**PLR1 – Pyridoxal reductase, chloroplastic in Arabidopsis thaliana**

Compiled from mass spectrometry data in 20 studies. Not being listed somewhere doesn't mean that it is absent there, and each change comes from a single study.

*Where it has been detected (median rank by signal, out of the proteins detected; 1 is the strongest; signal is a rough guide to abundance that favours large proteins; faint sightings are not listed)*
* leaf; #1400 of 3500 (2 studies, 1300 to 1400)
* shoot; #2400 of 5200 (4 studies, 1900 to 3800)
* whole plant; #2700 of 4600 (3 studies, 2500 to 3600)
* rosette; #2700 of 4600 (2 studies, 2100 to 3300)
* seedling; #2800 of 4700 (7 studies, 1900 to 3300)

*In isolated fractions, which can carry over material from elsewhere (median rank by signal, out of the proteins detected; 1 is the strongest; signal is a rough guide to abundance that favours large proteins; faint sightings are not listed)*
* chloroplasts; #550 of 3700 (1 study)
* shoot, thylakoids; #550 of 2600 (1 study)

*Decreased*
* pNHP1 line vs wild type — leaves of 28-day-old Arabidopsis thaliana plants — 1.6x (n=3)
* pNHP2 line vs wild type — leaves of 28-day-old Arabidopsis thaliana plants — 2x (n=3)
* 150 mM NaCl for 2 days vs untreated, in Col-0 — seedlings of Arabidopsis thaliana Col-0 — 5.5x (n=3)
* var1-1 mutant vs wild type, under cold stress at 12 °C — whole Arabidopsis thaliana plants — 8.9x (n=3)